## Lysosomal enzyme trafficking factor (Lyset) in Mus musculus

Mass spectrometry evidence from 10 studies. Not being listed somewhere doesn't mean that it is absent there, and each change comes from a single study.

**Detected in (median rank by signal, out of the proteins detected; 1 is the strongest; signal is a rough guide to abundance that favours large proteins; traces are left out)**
- immortalized bone marrow-derived macrophages  #3200 of 5100 (1 study)
- mini-oocytes  #3600 of 6000 (1 study)
- primary neurons  #4600 of 9200 (1 study)
- hematopoietic progenitor cells  #3900 of 6600 (1 study)
- pancreatic islets  #4600 of 8500 (2 studies, 3400 to 5700)
- bone marrow inflammatory monocytes  #4600 of 6700 (1 study)
- B16-F10 cells  #4900 of 7400 (1 study)
- BV-2 cells  #5600 of 8100 (1 study)

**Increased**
- membrane fraction of bone marrow cells from INR leukemic mice cultured ex vivo | methyl beta-cyclodextrin (24 h) vs vehicle | 1.6x (n=3)
- membrane fraction of bone marrow cells from INR leukemic mice co-cultured with bone marrow endothelial cells | Compound 27 Elovl1 inhibitor (7 days) vs vehicle | 2x (n=3)